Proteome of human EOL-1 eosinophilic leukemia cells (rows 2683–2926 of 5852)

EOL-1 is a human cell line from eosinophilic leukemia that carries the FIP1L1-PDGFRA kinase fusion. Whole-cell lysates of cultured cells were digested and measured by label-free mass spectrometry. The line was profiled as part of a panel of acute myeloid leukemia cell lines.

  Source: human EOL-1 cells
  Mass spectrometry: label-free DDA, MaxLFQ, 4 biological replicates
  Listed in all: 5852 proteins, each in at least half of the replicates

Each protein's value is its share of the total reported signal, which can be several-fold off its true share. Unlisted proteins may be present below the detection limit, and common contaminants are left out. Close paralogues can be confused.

{"gene": "RBM34", "name": "RNA-binding protein 34", "amount (ppm)": 41}
{"gene": "RP2", "name": "Protein XRP2", "amount (ppm)": 40}
{"gene": "NSUN5", "name": "28S rRNA (cytosine-C(5))-methyltransferase", "amount (ppm)": 40}
{"gene": "ARMC1", "name": "Armadillo repeat-containing protein 1", "amount (ppm)": 40}
{"gene": "PIK3CG", "name": "Phosphatidylinositol 4,5-bisphosphate 3-kinase catalytic subunit gamma isoform", "amount (ppm)": 40}
{"gene": "VPS33A", "name": "Vacuolar protein sorting-associated protein 33A", "amount (ppm)": 40}
{"gene": "GCLM", "name": "Glutamate--cysteine ligase regulatory subunit", "amount (ppm)": 40}
{"gene": "PPP1CC", "name": "Serine/threonine-protein phosphatase PP1-gamma catalytic subunit", "amount (ppm)": 40}
{"gene": "METTL3", "name": "N(6)-adenosine-methyltransferase catalytic subunit METTL3", "amount (ppm)": 40}
{"gene": "LCP2", "name": "Lymphocyte cytosolic protein 2", "amount (ppm)": 40}
{"gene": "SHOC2", "name": "Leucine-rich repeat protein SHOC-2", "amount (ppm)": 40}
{"gene": "PTPN23", "name": "Tyrosine-protein phosphatase non-receptor type 23", "amount (ppm)": 40}
{"gene": "GMPPB", "name": "Mannose-1-phosphate guanylyltransferase catalytic subunit beta", "amount (ppm)": 40}
{"gene": "GNB2", "name": "Guanine nucleotide-binding protein G(I)/G(S)/G(T) subunit beta-2", "amount (ppm)": 40}
{"gene": "MSRA", "name": "Mitochondrial peptide methionine sulfoxide reductase", "amount (ppm)": 40}
{"gene": "ANKFY1", "name": "Rabankyrin-5", "amount (ppm)": 40}
{"gene": "HELLS", "name": "Lymphoid-specific helicase", "amount (ppm)": 40}
{"gene": "MRPL30", "name": "Large ribosomal subunit protein uL30m", "amount (ppm)": 40}
{"gene": "VPS18", "name": "Vacuolar protein sorting-associated protein 18 homolog", "amount (ppm)": 40}
{"gene": "GTF2E2", "name": "Transcription initiation factor IIE subunit beta", "amount (ppm)": 40}
{"gene": "PEX14", "name": "Peroxisomal membrane protein PEX14", "amount (ppm)": 40}
{"gene": "ASCC2", "name": "Activating signal cointegrator 1 complex subunit 2", "amount (ppm)": 40}
{"gene": "INTS5", "name": "Integrator complex subunit 5", "amount (ppm)": 40}
{"gene": "CRIP1", "name": "Cysteine-rich protein 1", "amount (ppm)": 40}
{"gene": "UBE3C", "name": "Ubiquitin-protein ligase E3C", "amount (ppm)": 40}
{"gene": "NUDCD3", "name": "NudC domain-containing protein 3", "amount (ppm)": 40}
{"gene": "SMARCA2", "name": "SWI/SNF-related matrix-associated actin-dependent regulator of chromatin subfamily A member 2", "amount (ppm)": 40}
{"gene": "GID8", "name": "Glucose-induced degradation protein 8 homolog", "amount (ppm)": 40}
{"gene": "THYN1", "name": "Thymocyte nuclear protein 1", "amount (ppm)": 40}
{"gene": "FCHO1", "name": "F-BAR domain only protein 1", "amount (ppm)": 40}
{"gene": "COX6A1", "name": "Cytochrome c oxidase subunit 6A1, mitochondrial", "amount (ppm)": 40}
{"gene": "CHD3", "name": "Chromodomain-helicase-DNA-binding protein 3", "amount (ppm)": 40}
{"gene": "ZNRD2", "name": "Protein ZNRD2", "amount (ppm)": 40}
{"gene": "GALE", "name": "UDP-glucose 4-epimerase", "amount (ppm)": 40}
{"gene": "WDR55", "name": "WD repeat-containing protein 55", "amount (ppm)": 40}
{"gene": "DBT", "name": "Lipoamide acyltransferase component of branched-chain alpha-keto acid dehydrogenase complex, mitochondrial", "amount (ppm)": 40}
{"gene": "PPAN", "name": "Suppressor of SWI4 1 homolog", "amount (ppm)": 39}
{"gene": "SEC62", "name": "Translocation protein SEC62", "amount (ppm)": 39}
{"gene": "RAB4A", "name": "Ras-related protein Rab-4A", "amount (ppm)": 39}
{"gene": "POLE", "name": "DNA polymerase epsilon catalytic subunit A", "amount (ppm)": 39}
{"gene": "NDUFB5", "name": "NADH dehydrogenase [ubiquinone] 1 beta subcomplex subunit 5, mitochondrial", "amount (ppm)": 39}
{"gene": "NT5DC1", "name": "5'-nucleotidase domain-containing protein 1", "amount (ppm)": 39}
{"gene": "HEATR3", "name": "HEAT repeat-containing protein 3", "amount (ppm)": 39}
{"gene": "CD63", "name": "CD63 antigen", "amount (ppm)": 39}
{"gene": "PIGS", "name": "GPI-anchor transamidase component PIGS", "amount (ppm)": 39}
{"gene": "CNOT2", "name": "CCR4-NOT transcription complex subunit 2", "amount (ppm)": 39}
{"gene": "NCAPD3", "name": "Condensin-2 complex subunit D3", "amount (ppm)": 39}
{"gene": "OCIAD2", "name": "OCIA domain-containing protein 2", "amount (ppm)": 39}
{"gene": "ARPP19", "name": "cAMP-regulated phosphoprotein 19", "amount (ppm)": 39}
{"gene": "PPP4C", "name": "Serine/threonine-protein phosphatase 4 catalytic subunit", "amount (ppm)": 39}
{"gene": "AGK", "name": "Acylglycerol kinase, mitochondrial", "amount (ppm)": 39}
{"gene": "ATM", "name": "Serine-protein kinase ATM", "amount (ppm)": 39}
{"gene": "EXOSC9", "name": "Exosome complex component RRP45", "amount (ppm)": 39}
{"gene": "STRBP", "name": "Spermatid perinuclear RNA-binding protein", "amount (ppm)": 39}
{"gene": "ABR", "name": "Active breakpoint cluster region-related protein", "amount (ppm)": 39}
{"gene": "DDB2", "name": "DNA damage-binding protein 2", "amount (ppm)": 39}
{"gene": "ALKBH1", "name": "Nucleic acid dioxygenase ALKBH1", "amount (ppm)": 39}
{"gene": "ADD3", "name": "Gamma-adducin", "amount (ppm)": 39}
{"gene": "PPM1B", "name": "Protein phosphatase 1B", "amount (ppm)": 39}
{"gene": "ERCC2", "name": "General transcription and DNA repair factor IIH helicase subunit XPD", "amount (ppm)": 39}
{"gene": "MSI2", "name": "RNA-binding protein Musashi homolog 2", "amount (ppm)": 39}
{"gene": "HEBP1", "name": "Heme-binding protein 1", "amount (ppm)": 39}
{"gene": "PTPN2", "name": "Tyrosine-protein phosphatase non-receptor type 2", "amount (ppm)": 39}
{"gene": "LSG1", "name": "Large subunit GTPase 1 homolog", "amount (ppm)": 39}
{"gene": "NDUFB3", "name": "NADH dehydrogenase [ubiquinone] 1 beta subcomplex subunit 3", "amount (ppm)": 39}
{"gene": "NOL9", "name": "Polynucleotide 5'-hydroxyl-kinase NOL9", "amount (ppm)": 39}
{"gene": "TRMT2A", "name": "tRNA (uracil-5-)-methyltransferase homolog A", "amount (ppm)": 39}
{"gene": "ARHGEF7", "name": "Rho guanine nucleotide exchange factor 7", "amount (ppm)": 39}
{"gene": "NT5DC2", "name": "5'-nucleotidase domain-containing protein 2", "amount (ppm)": 38}
{"gene": "SFSWAP", "name": "Splicing factor, suppressor of white-apricot homolog", "amount (ppm)": 38}
{"gene": "HINT2", "name": "Adenosine 5'-monophosphoramidase HINT2", "amount (ppm)": 38}
{"gene": "EIF2D", "name": "Eukaryotic translation initiation factor 2D", "amount (ppm)": 38}
{"gene": "ADPRS", "name": "ADP-ribosylhydrolase ARH3", "amount (ppm)": 38}
{"gene": "USP4", "name": "Ubiquitin carboxyl-terminal hydrolase 4", "amount (ppm)": 38}
{"gene": "CERT1", "name": "Ceramide transfer protein", "amount (ppm)": 38}
{"gene": "ARID1B", "name": "AT-rich interactive domain-containing protein 1B", "amount (ppm)": 38}
{"gene": "BAG1", "name": "BAG family molecular chaperone regulator 1", "amount (ppm)": 38}
{"gene": "POLR1D", "name": "DNA-directed RNA polymerases I and III subunit RPAC2", "amount (ppm)": 38}
{"gene": "RNASE2", "name": "Non-secretory ribonuclease", "amount (ppm)": 38}
{"gene": "HERC4", "name": "Probable E3 ubiquitin-protein ligase HERC4", "amount (ppm)": 38}
{"gene": "CCDC9", "name": "Coiled-coil domain-containing protein 9", "amount (ppm)": 38}
{"gene": "UTP3", "name": "Something about silencing protein 10", "amount (ppm)": 38}
{"gene": "THOC6", "name": "THO complex subunit 6", "amount (ppm)": 38}
{"gene": "SCO2", "name": "Protein SCO2 homolog, mitochondrial", "amount (ppm)": 38}
{"gene": "DHFR", "name": "Dihydrofolate reductase", "amount (ppm)": 38}
{"gene": "SAAL1", "name": "Protein SAAL1", "amount (ppm)": 38}
{"gene": "NSD2", "name": "Histone-lysine N-methyltransferase NSD2", "amount (ppm)": 38}
{"gene": "GNL3L", "name": "Guanine nucleotide-binding protein-like 3-like protein", "amount (ppm)": 38}
{"gene": "NUDT2", "name": "Bis(5'-nucleosyl)-tetraphosphatase [asymmetrical]", "amount (ppm)": 38}
{"gene": "TXLNG", "name": "Gamma-taxilin", "amount (ppm)": 38}
{"gene": "MT-CO1", "name": "Cytochrome c oxidase subunit 1", "amount (ppm)": 38}
{"gene": "FHOD1", "name": "FH1/FH2 domain-containing protein 1", "amount (ppm)": 38}
{"gene": "ARMC8", "name": "Armadillo repeat-containing protein 8", "amount (ppm)": 38}
{"gene": "IKBIP", "name": "Inhibitor of nuclear factor kappa-B kinase-interacting protein", "amount (ppm)": 38}
{"gene": "BABAM1", "name": "BRISC and BRCA1-A complex member 1", "amount (ppm)": 38}
{"gene": "KIF22", "name": "Kinesin-like protein KIF22", "amount (ppm)": 38}
{"gene": "MTPAP", "name": "Poly(A) RNA polymerase, mitochondrial", "amount (ppm)": 38}
{"gene": "SBDS", "name": "Ribosome maturation protein SBDS", "amount (ppm)": 38}
{"gene": "AK6", "name": "Adenylate kinase isoenzyme 6", "amount (ppm)": 38}
{"gene": "RNF126", "name": "E3 ubiquitin-protein ligase RNF126", "amount (ppm)": 38}
{"gene": "MRPS6", "name": "Small ribosomal subunit protein bS6m", "amount (ppm)": 38}
{"gene": "PYM1", "name": "Partner of Y14 and mago", "amount (ppm)": 38}
{"gene": "CYB5A", "name": "Cytochrome b5", "amount (ppm)": 38}
{"gene": "GPD2", "name": "Glycerol-3-phosphate dehydrogenase, mitochondrial", "amount (ppm)": 38}
{"gene": "FNTB", "name": "Protein farnesyltransferase subunit beta", "amount (ppm)": 38}
{"gene": "THTPA", "name": "Thiamine-triphosphatase", "amount (ppm)": 38}
{"gene": "NPTN", "name": "Neuroplastin", "amount (ppm)": 38}
{"gene": "CFDP1", "name": "Craniofacial development protein 1", "amount (ppm)": 38}
{"gene": "UBE2G1", "name": "Ubiquitin-conjugating enzyme E2 G1", "amount (ppm)": 37}
{"gene": "INPPL1", "name": "Phosphatidylinositol 3,4,5-trisphosphate 5-phosphatase 2", "amount (ppm)": 37}
{"gene": "PEX11B", "name": "Peroxisomal membrane protein 11B", "amount (ppm)": 37}
{"gene": "EMP3", "name": "Epithelial membrane protein 3", "amount (ppm)": 37}
{"gene": "GGA1", "name": "ADP-ribosylation factor-binding protein GGA1", "amount (ppm)": 37}
{"gene": "TATDN1", "name": "Deoxyribonuclease TATDN1", "amount (ppm)": 37}
{"gene": "CTNNA1", "name": "Catenin alpha-1", "amount (ppm)": 37}
{"gene": "NDUFB6", "name": "NADH dehydrogenase [ubiquinone] 1 beta subcomplex subunit 6", "amount (ppm)": 37}
{"gene": "PNO1", "name": "RNA-binding protein PNO1", "amount (ppm)": 37}
{"gene": "TNKS1BP1", "name": "182 kDa tankyrase-1-binding protein", "amount (ppm)": 37}
{"gene": "CCDC158", "name": "Coiled-coil domain-containing protein 158", "amount (ppm)": 37}
{"gene": "ATF1", "name": "Cyclic AMP-dependent transcription factor ATF-1", "amount (ppm)": 37}
{"gene": "RHEB", "name": "GTP-binding protein Rheb", "amount (ppm)": 37}
{"gene": "GOLIM4", "name": "Golgi integral membrane protein 4", "amount (ppm)": 37}
{"gene": "MTMR6", "name": "Phosphatidylinositol-3,5-bisphosphate 3-phosphatase MTMR6", "amount (ppm)": 37}
{"gene": "SMAD4", "name": "Mothers against decapentaplegic homolog 4", "amount (ppm)": 37}
{"gene": "ABRAXAS2", "name": "BRISC complex subunit Abraxas 2", "amount (ppm)": 37}
{"gene": "HSBP1", "name": "Heat shock factor-binding protein 1", "amount (ppm)": 37}
{"gene": "PUM2", "name": "Pumilio homolog 2", "amount (ppm)": 37}
{"gene": "IWS1", "name": "Protein IWS1 homolog", "amount (ppm)": 37}
{"gene": "TCF3", "name": "Transcription factor E2-alpha", "amount (ppm)": 37}
{"gene": "MAGT1", "name": "Dolichyl-diphosphooligosaccharide--protein glycosyltransferase subunit MAGT1", "amount (ppm)": 37}
{"gene": "FLOT1", "name": "Flotillin-1", "amount (ppm)": 37}
{"gene": "PLOD3", "name": "Multifunctional procollagen lysine hydroxylase and glycosyltransferase LH3", "amount (ppm)": 37}
{"gene": "MAP4K4", "name": "Mitogen-activated protein kinase kinase kinase kinase 4", "amount (ppm)": 37}
{"gene": "TTF2", "name": "Transcription termination factor 2", "amount (ppm)": 37}
{"gene": "PRKCB", "name": "Protein kinase C beta type", "amount (ppm)": 37}
{"gene": "RIOK2", "name": "Serine/threonine-protein kinase RIO2", "amount (ppm)": 37}
{"gene": "NENF", "name": "Neudesin", "amount (ppm)": 37}
{"gene": "BST2", "name": "Bone marrow stromal antigen 2", "amount (ppm)": 37}
{"gene": "NARS2", "name": "Asparaginyl-tRNA synthetase", "amount (ppm)": 37}
{"gene": "SPG21", "name": "Maspardin", "amount (ppm)": 37}
{"gene": "MICOS13", "name": "MICOS complex subunit MIC13", "amount (ppm)": 37}
{"gene": "IFI35", "name": "Interferon-induced 35 kDa protein", "amount (ppm)": 37}
{"gene": "FLI1", "name": "Friend leukemia integration 1 transcription factor", "amount (ppm)": 36}
{"gene": "ATP6V1D", "name": "V-type proton ATPase subunit D", "amount (ppm)": 36}
{"gene": "STAU2", "name": "Double-stranded RNA-binding protein Staufen homolog 2", "amount (ppm)": 36}
{"gene": "CYP51A1", "name": "Lanosterol 14-alpha demethylase", "amount (ppm)": 36}
{"gene": "SNX12", "name": "Sorting nexin-12", "amount (ppm)": 36}
{"gene": "TARBP1", "name": "tRNA (guanosine(18)-2'-O)-methyltransferase TARBP1", "amount (ppm)": 36}
{"gene": "ATP6V0D1", "name": "V-type proton ATPase subunit d 1", "amount (ppm)": 36}
{"gene": "KIFBP", "name": "KIF-binding protein", "amount (ppm)": 36}
{"gene": "SEC11A", "name": "Signal peptidase complex catalytic subunit SEC11A", "amount (ppm)": 36}
{"gene": "MGAT2", "name": "Alpha-1,6-mannosyl-glycoprotein 2-beta-N-acetylglucosaminyltransferase", "amount (ppm)": 36}
{"gene": "NCOR2", "name": "Nuclear receptor corepressor 2", "amount (ppm)": 36}
{"gene": "CHMP6", "name": "Charged multivesicular body protein 6", "amount (ppm)": 36}
{"gene": "TMT1A", "name": "Thiol S-methyltransferase TMT1A", "amount (ppm)": 36}
{"gene": "PPP2R1B", "name": "Serine/threonine-protein phosphatase 2A 65 kDa regulatory subunit A beta isoform", "amount (ppm)": 36}
{"gene": "CXXC1", "name": "CXXC-type zinc finger protein 1", "amount (ppm)": 36}
{"gene": "POMP", "name": "Proteasome maturation protein", "amount (ppm)": 36}
{"gene": "ZMAT2", "name": "Zinc finger matrin-type protein 2", "amount (ppm)": 36}
{"gene": "COQ9", "name": "Ubiquinone biosynthesis protein COQ9, mitochondrial", "amount (ppm)": 36}
{"gene": "DNAJC5", "name": "DnaJ homolog subfamily C member 5", "amount (ppm)": 36}
{"gene": "THUMPD1", "name": "THUMP domain-containing protein 1", "amount (ppm)": 36}
{"gene": "ZC3H13", "name": "Zinc finger CCCH domain-containing protein 13", "amount (ppm)": 36}
{"gene": "LACTB", "name": "Serine beta-lactamase-like protein LACTB, mitochondrial", "amount (ppm)": 36}
{"gene": "CMTR1", "name": "Cap-specific mRNA (nucleoside-2'-O-)-methyltransferase 1", "amount (ppm)": 36}
{"gene": "BRD2", "name": "Bromodomain-containing protein 2", "amount (ppm)": 36}
{"gene": "RTCA", "name": "RNA 3'-terminal phosphate cyclase", "amount (ppm)": 36}
{"gene": "ANKRD28", "name": "Serine/threonine-protein phosphatase 6 regulatory ankyrin repeat subunit A", "amount (ppm)": 36}
{"gene": "SLBP", "name": "Histone RNA hairpin-binding protein", "amount (ppm)": 36}
{"gene": "LY75", "name": "Lymphocyte antigen 75", "amount (ppm)": 36}
{"gene": "LANCL2", "name": "LanC-like protein 2", "amount (ppm)": 36}
{"gene": "DHODH", "name": "Dihydroorotate dehydrogenase (quinone), mitochondrial", "amount (ppm)": 36}
{"gene": "BCAT1", "name": "Branched-chain-amino-acid aminotransferase, cytosolic", "amount (ppm)": 36}
{"gene": "MRPL4", "name": "Large ribosomal subunit protein uL4m", "amount (ppm)": 36}
{"gene": "ZNF516", "name": "Zinc finger protein 516", "amount (ppm)": 36}
{"gene": "WDR91", "name": "WD repeat-containing protein 91", "amount (ppm)": 36}
{"gene": "CCNA2", "name": "Cyclin-A2", "amount (ppm)": 36}
{"gene": "VPS33B", "name": "Vacuolar protein sorting-associated protein 33B", "amount (ppm)": 36}
{"gene": "DOCK7", "name": "Dedicator of cytokinesis protein 7", "amount (ppm)": 36}
{"gene": "IL1RAP", "name": "Interleukin-1 receptor accessory protein", "amount (ppm)": 35}
{"gene": "SASH3", "name": "SAM and SH3 domain-containing protein 3", "amount (ppm)": 35}
{"gene": "NSA2", "name": "Ribosome biogenesis protein NSA2 homolog", "amount (ppm)": 35}
{"gene": "ZMYM4", "name": "Zinc finger MYM-type protein 4", "amount (ppm)": 35}
{"gene": "ZBTB7A", "name": "Zinc finger and BTB domain-containing protein 7A", "amount (ppm)": 35}
{"gene": "CREBBP", "name": "CREB-binding protein", "amount (ppm)": 35}
{"gene": "KRAS", "name": "GTPase KRas", "amount (ppm)": 35}
{"gene": "BLM", "name": "RecQ-like DNA helicase BLM", "amount (ppm)": 35}
{"gene": "DENND1C", "name": "DENN domain-containing protein 1C", "amount (ppm)": 35}
{"gene": "GNPAT", "name": "Dihydroxyacetone phosphate acyltransferase", "amount (ppm)": 35}
{"gene": "GBP2", "name": "Guanylate-binding protein 2", "amount (ppm)": 35}
{"gene": "DCTD", "name": "Deoxycytidylate deaminase", "amount (ppm)": 35}
{"gene": "DBN1", "name": "Drebrin", "amount (ppm)": 35}
{"gene": "TMEM126A", "name": "Transmembrane protein 126A", "amount (ppm)": 35}
{"gene": "TRIP4", "name": "Activating signal cointegrator 1", "amount (ppm)": 35}
{"gene": "AKT1", "name": "RAC-alpha serine/threonine-protein kinase", "amount (ppm)": 35}
{"gene": "ORC3", "name": "Origin recognition complex subunit 3", "amount (ppm)": 35}
{"gene": "TSTD1", "name": "Thiosulfate:glutathione sulfurtransferase", "amount (ppm)": 35}
{"gene": "TXNDC9", "name": "Thioredoxin domain-containing protein 9", "amount (ppm)": 35}
{"gene": "UBE4B", "name": "Ubiquitin conjugation factor E4 B", "amount (ppm)": 35}
{"gene": "RAP2B", "name": "Ras-related protein Rap-2b", "amount (ppm)": 35}
{"gene": "MRPL57", "name": "Large ribosomal subunit protein mL63", "amount (ppm)": 35}
{"gene": "PCYOX1", "name": "Prenylcysteine oxidase 1", "amount (ppm)": 35}
{"gene": "RCN1", "name": "Reticulocalbin-1", "amount (ppm)": 35}
{"gene": "MRPL43", "name": "Large ribosomal subunit protein mL43", "amount (ppm)": 35}
{"gene": "CCDC25", "name": "Coiled-coil domain-containing protein 25", "amount (ppm)": 35}
{"gene": "TRMT5", "name": "tRNA (guanine(37)-N(1))-methyltransferase", "amount (ppm)": 35}
{"gene": "GCLC", "name": "Glutamate--cysteine ligase catalytic subunit", "amount (ppm)": 35}
{"gene": "KNTC1", "name": "Kinetochore-associated protein 1", "amount (ppm)": 35}
{"gene": "PRKAG1", "name": "5'-AMP-activated protein kinase subunit gamma-1", "amount (ppm)": 35}
{"gene": "PIGT", "name": "GPI-anchor transamidase component PIGT", "amount (ppm)": 35}
{"gene": "MLH1", "name": "DNA mismatch repair protein Mlh1", "amount (ppm)": 35}
{"gene": "ZNF512", "name": "Zinc finger protein 512", "amount (ppm)": 35}
{"gene": "MPG", "name": "DNA-3-methyladenine glycosylase", "amount (ppm)": 35}
{"gene": "ASNS", "name": "Asparagine synthetase [glutamine-hydrolyzing]", "amount (ppm)": 35}
{"gene": "ACSF3", "name": "Malonate--CoA ligase ACSF3, mitochondrial", "amount (ppm)": 35}
{"gene": "TRIP6", "name": "Thyroid receptor-interacting protein 6", "amount (ppm)": 35}
{"gene": "WDFY1", "name": "WD repeat and FYVE domain-containing protein 1", "amount (ppm)": 35}
{"gene": "PELO", "name": "Protein pelota homolog", "amount (ppm)": 35}
{"gene": "SLC25A12", "name": "Electrogenic aspartate/glutamate antiporter SLC25A12, mitochondrial", "amount (ppm)": 35}
{"gene": "GSK3B", "name": "Glycogen synthase kinase-3 beta", "amount (ppm)": 35}
{"gene": "TRIM21", "name": "E3 ubiquitin-protein ligase TRIM21", "amount (ppm)": 34}
{"gene": "HLA-DPB1", "name": "HLA class II histocompatibility antigen, DP beta 1 chain", "amount (ppm)": 34}
{"gene": "CCNK", "name": "Cyclin-K", "amount (ppm)": 34}
{"gene": "UBE2V2", "name": "Ubiquitin-conjugating enzyme E2 variant 2", "amount (ppm)": 34}
{"gene": "ACSS2", "name": "Acetyl-coenzyme A synthetase, cytoplasmic", "amount (ppm)": 34}
{"gene": "SQSTM1", "name": "Sequestosome-1", "amount (ppm)": 34}
{"gene": "SYPL1", "name": "Synaptophysin-like protein 1", "amount (ppm)": 34}
{"gene": "GALM", "name": "Galactose mutarotase", "amount (ppm)": 34}
{"gene": "SLC25A19", "name": "Mitochondrial thiamine pyrophosphate carrier", "amount (ppm)": 34}
{"gene": "USP34", "name": "Ubiquitin carboxyl-terminal hydrolase 34", "amount (ppm)": 34}
{"gene": "ABCB7", "name": "Iron-sulfur clusters transporter ABCB7, mitochondrial", "amount (ppm)": 34}
{"gene": "RPP40", "name": "Ribonuclease P protein subunit p40", "amount (ppm)": 34}
{"gene": "TBCC", "name": "Tubulin-specific chaperone C", "amount (ppm)": 34}
{"gene": "C11orf54", "name": "Ester hydrolase C11orf54", "amount (ppm)": 34}
{"gene": "NGDN", "name": "Neuroguidin", "amount (ppm)": 34}
{"gene": "MED1", "name": "Mediator of RNA polymerase II transcription subunit 1", "amount (ppm)": 34}
{"gene": "OTULIN", "name": "Ubiquitin thioesterase otulin", "amount (ppm)": 34}
{"gene": "CIP2A", "name": "Protein CIP2A", "amount (ppm)": 34}
{"gene": "XPC", "name": "DNA repair protein complementing XP-C cells", "amount (ppm)": 34}
{"gene": "WAC", "name": "WW domain-containing adapter protein with coiled-coil", "amount (ppm)": 34}
{"gene": "TIMM8A", "name": "Mitochondrial import inner membrane translocase subunit Tim8 A", "amount (ppm)": 34}
{"gene": "MRPL24", "name": "Large ribosomal subunit protein uL24m", "amount (ppm)": 34}
{"gene": "BMI1", "name": "Polycomb complex protein BMI-1", "amount (ppm)": 34}
{"gene": "GM2A", "name": "Ganglioside GM2 activator", "amount (ppm)": 34}